# GABA (entries 1 to 203 of 407)

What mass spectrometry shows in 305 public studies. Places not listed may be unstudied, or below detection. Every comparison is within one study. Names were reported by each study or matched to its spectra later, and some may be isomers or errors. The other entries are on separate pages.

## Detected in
  liver (Mus musculus) — 19 studies
  blood plasma (Homo sapiens) — 14 studies
  blood plasma (Mus musculus) — 12 studies
  infected red blood cells (Plasmodium falciparum with Homo sapiens) — 11 studies
  blood serum (Homo sapiens) — 9 studies
  feces (Homo sapiens) — 8 studies
  feces (Mus musculus) — 7 studies
  brain (Mus musculus) — 6 studies
  cecal contents (Mus musculus) — 6 studies
  K562 cells (Homo sapiens) — 5 studies
  heart (Mus musculus) — 5 studies
  cultured cells (Escherichia coli) — 4 studies
  urine (Homo sapiens) — 4 studies
  MDA-MB-231 cells (Homo sapiens) — 4 studies
  kidney (Mus musculus) — 4 studies
  blood serum (Mus musculus) — 4 studies
  liver (Rattus norvegicus) — 4 studies
  cultured cells (Saccharomyces cerevisiae) — 4 studies
  liver (Homo sapiens) — 3 studies
  HEK293T cells (Homo sapiens) — 3 studies
  lung (Mus musculus) — 3 studies
  CD8+ T cells (Mus musculus) — 3 studies
  hippocampus (Mus musculus) — 3 studies
  gastrocnemius muscle (Mus musculus) — 3 studies
  hippocampus (Rattus norvegicus) — 3 studies
  skeletal muscle (Bos taurus) — 2 studies
  breast cancer cell lines (Homo sapiens) — 2 studies
  kidney cancer cell lines (Homo sapiens) — 2 studies
  liver cancer cell lines (Homo sapiens) — 2 studies
  prostate cancer cell lines (Homo sapiens) — 2 studies
  MDA-MB-468 cells (Homo sapiens) — 2 studies
  multiple myeloma cells (Homo sapiens) — 2 studies
  HT-1080 cells (Homo sapiens) — 2 studies
  left ventricle (Homo sapiens) — 2 studies
  MCF7 cells (Homo sapiens) — 2 studies
  SEM cells (Homo sapiens) — 2 studies
  embryo (Hordeum vulgare) — 2 studies
  soleus muscle (Mus musculus) — 2 studies
  quadriceps muscle (Mus musculus) — 2 studies
  small intestine contents (Mus musculus) — 2 studies
  brown adipose tissue (Mus musculus) — 2 studies
  cecum (Mus musculus) — 2 studies
  cerebral cortex (Mus musculus) — 2 studies
  microglia (Mus musculus) — 2 studies
  cortex (Mus musculus) — 2 studies
  spleen (Mus musculus) — 2 studies
  colon (Mus musculus) — 2 studies
  brain (Rattus norvegicus) — 2 studies
  blood plasma (Rattus norvegicus) — 2 studies
  kernel (Zea mays) — 2 studies
  feces (microbial community with Homo sapiens) — 2 studies
  whole animal (Aphaenogaster picea) — 1 study
  whole body (Apis mellifera) — 1 study
  gut (Apis mellifera) — 1 study
  brain (Apis mellifera) — 1 study
  shoot (Arabidopsis thaliana) — 1 study
  seedling (Arabidopsis thaliana) — 1 study
  root (Arabidopsis thaliana) — 1 study
  cultured cells (Bacillus subtilis) — 1 study
  cultured cells (Beauveria bassiana) — 1 study
  uterine fluid (Bos taurus) — 1 study
  blood serum (Bos taurus) — 1 study
  cultured cells (Breviolum minutum) — 1 study
  whole animal (Caenorhabditis elegans) — 1 study
  cultured cells (Candida albicans) — 1 study
  blood serum (Canis lupus familiaris) — 1 study
  blood plasma (Capra hircus) — 1 study
  milk (Capra hircus) — 1 study
  protonema (Ceratodon purpureus) — 1 study
  mother bulb (Corydalis yanhusuo) — 1 study
  son bulb (Corydalis yanhusuo) — 1 study
  plant tissue (Cycas revoluta) — 1 study
  root (Cynodon transvaalensis with Belonolaimus longicaudatus) — 1 study
  embryo (Danio rerio) — 1 study
  larva (Danio rerio) — 1 study
  brain (Danio rerio) — 1 study
  eye (Danio rerio) — 1 study
  fin (Danio rerio) — 1 study
  heart (Danio rerio) — 1 study
  intestine (Danio rerio) — 1 study
  liver (Danio rerio) — 1 study
  muscle (Danio rerio) — 1 study
  blood serum (Danio rerio) — 1 study
  whole body (Drosophila melanogaster) — 1 study
  larva (Drosophila melanogaster) — 1 study
  head (Drosophila melanogaster) — 1 study
  whole body (Drosophila pseudoobscura) — 1 study
  whole body (Drosophila sechellia) — 1 study
  whole body (Drosophila simulans) — 1 study
  larva (Duponchelia fovealis) — 1 study
  larva (Duponchelia fovealis with Beauveria bassiana) — 1 study
  cultured cells (Eggerthella lenta) — 1 study
  fruit (Eriobotrya japonica) — 1 study
  cultured cells (Fusobacterium nucleatum) — 1 study
  cultured cells (Haemophilus influenzae) — 1 study
  latex (Hevea brasiliensis) — 1 study
  autonomic ganglia cancer cell lines (Homo sapiens) — 1 study
  biliary tract cancer cell lines (Homo sapiens) — 1 study
  bone cancer cell lines (Homo sapiens) — 1 study
  central nervous system cancer cell lines (Homo sapiens) — 1 study
  endometrium cancer cell lines (Homo sapiens) — 1 study
  haematopoietic and lymphoid cancer cell lines (Homo sapiens) — 1 study
  large intestine cancer cell lines (Homo sapiens) — 1 study
  lung cancer cell lines (Homo sapiens) — 1 study
  esophagus cancer cell lines (Homo sapiens) — 1 study
  ovary cancer cell lines (Homo sapiens) — 1 study
  pancreas cancer cell lines (Homo sapiens) — 1 study
  pleura cancer cell lines (Homo sapiens) — 1 study
  salivary gland cancer cell lines (Homo sapiens) — 1 study
  skin cancer cell lines (Homo sapiens) — 1 study
  soft tissue cancer cell lines (Homo sapiens) — 1 study
  stomach cancer cell lines (Homo sapiens) — 1 study
  thyroid cancer cells (Homo sapiens) — 1 study
  upper aerodigestive tract cancer cell lines (Homo sapiens) — 1 study
  urinary tract cancer cells (Homo sapiens) — 1 study
  scalp (Homo sapiens) — 1 study
  glioblastoma stem cells (Homo sapiens) — 1 study
  breast milk (Homo sapiens) — 1 study
  HepG2 cells (Homo sapiens) — 1 study
  AML cell lines (Homo sapiens) — 1 study
  B-cell ALL cell lines (Homo sapiens) — 1 study
  B-cell lymphoma cell lines (Homo sapiens) — 1 study
  CML cell lines (Homo sapiens) — 1 study
  Ewing sarcoma cell lines (Homo sapiens) — 1 study
  T-cell ALL cell lines (Homo sapiens) — 1 study
  T-cell lymphoma cell lines (Homo sapiens) — 1 study
  bile duct cancer cell lines (Homo sapiens) — 1 study
  chondrosarcoma cell lines (Homo sapiens) — 1 study
  colorectal cancer cell lines (Homo sapiens) — 1 study
  endometrial cancer cell lines (Homo sapiens) — 1 study
  esophageal cancer cell lines (Homo sapiens) — 1 study
  glioma cells (Homo sapiens) — 1 study
  other leukemia cell lines (Homo sapiens) — 1 study
  NSCLC cell lines (Homo sapiens) — 1 study
  small cell lung cancer cells (Homo sapiens) — 1 study
  Burkitt lymphoma cell lines (Homo sapiens) — 1 study
  diffuse large B-cell lymphoma cell lines (Homo sapiens) — 1 study
  Hodgkin lymphoma cell lines (Homo sapiens) — 1 study
  medulloblastoma cell lines (Homo sapiens) — 1 study
  melanoma cell lines (Homo sapiens) — 1 study
  mesothelioma cell lines (Homo sapiens) — 1 study
  neuroblastoma cell lines (Homo sapiens) — 1 study
  osteosarcoma cell lines (Homo sapiens) — 1 study
  ovarian cancer cell lines (Homo sapiens) — 1 study
  pancreatic cancer cell lines (Homo sapiens) — 1 study
  skin fibroblasts (Homo sapiens) — 1 study
  cerebrospinal fluid (Homo sapiens) — 1 study
  jejunum lumen (Homo sapiens) — 1 study
  melanoma xenograft tumor (Homo sapiens with Mus musculus) — 1 study
  saliva (Homo sapiens) — 1 study
  red blood cells (Homo sapiens) — 1 study
  xenograft tumor (Homo sapiens with Mus musculus) — 1 study
  HOG cells (Homo sapiens) — 1 study
  neutrophils (Homo sapiens) — 1 study
  thyroid (Homo sapiens) — 1 study
  BIN-67 cells (Homo sapiens) — 1 study
  UOK262 cells (Homo sapiens) — 1 study
  prostate tumor xenograft (Homo sapiens with Mus musculus) — 1 study
  tumor-associated myeloid cells (Homo sapiens) — 1 study
  colorectal cancer cells (Homo sapiens) — 1 study
  esophagus (Homo sapiens) — 1 study
  rectal tumor (Homo sapiens) — 1 study
  cortical organoids (Homo sapiens) — 1 study
  JHOC-5 cells (Homo sapiens) — 1 study
  skin-derived cells (Homo sapiens) — 1 study
  HCC1806 cells (Homo sapiens) — 1 study
  Hs 578T cells (Homo sapiens) — 1 study
  SUM159PT cells (Homo sapiens) — 1 study
  BT-474 cells (Homo sapiens) — 1 study
  pulmonary artery smooth muscle cells (Homo sapiens) — 1 study
  HEK293 cells (Homo sapiens) — 1 study
  lung tumor (Homo sapiens) — 1 study
  MIA PaCa-2 cells (Homo sapiens) — 1 study
  blood (Homo sapiens) — 1 study
  iPSC-derived microglia (Homo sapiens) — 1 study
  vitreous humor (Homo sapiens) — 1 study
  MCF10A cells (Homo sapiens) — 1 study
  IMR-90 cells (Homo sapiens) — 1 study
  A549 cells (Homo sapiens) — 1 study
  H1299 cells (Homo sapiens) — 1 study
  right atrium (Homo sapiens) — 1 study
  right ventricle (Homo sapiens) — 1 study
  cerebellum (Homo sapiens) — 1 study
  lymphoblastoid cell lines (Homo sapiens) — 1 study
  neural progenitor cells (Homo sapiens) — 1 study
  iPSC-derived forebrain neurons (Homo sapiens) — 1 study
  iPSC-derived forebrain excitatory neurons (Homo sapiens) — 1 study
  PC-3 cells (Homo sapiens) — 1 study
  shoot (Hordeum vulgare) — 1 study
  seed (Lens culinaris) — 1 study
  pupa (Megachile rotundata) — 1 study
  brain (Mesocricetus auratus) — 1 study
  cecal contents (Mesocricetus auratus) — 1 study
  cultured cells (Mortierella alpina) — 1 study
  gut (Mus musculus) — 1 study
  pancreatic islets (Mus musculus) — 1 study
  retina (Mus musculus) — 1 study
  T cells (Mus musculus) — 1 study
  hindbrain (Mus musculus) — 1 study
  feces (Mus musculus with Bacteroides acidifaciens) — 1 study
  feces (Mus musculus with Clostridia) — 1 study
  feces (Mus musculus with Escherichia coli) — 1 study
  hypothalamus (Mus musculus) — 1 study